**Os10g0533900 – Os10g0533900 protein, Oryza sativa [B9G6R2]**

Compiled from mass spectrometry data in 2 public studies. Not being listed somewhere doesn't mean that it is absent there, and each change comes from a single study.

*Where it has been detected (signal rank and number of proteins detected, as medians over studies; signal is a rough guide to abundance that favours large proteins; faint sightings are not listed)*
• leaf	no. 3500 of 7700 (2 studies, 3200 to 3800)

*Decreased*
• 150 mM NaCl (12 h) vs untreated [leaves of two-week-old hydroponically grown rice plants]: 1.9× (n=3)

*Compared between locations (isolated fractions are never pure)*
• seed vs leaf [Oryza sativa]: 2.5× lower (n=3)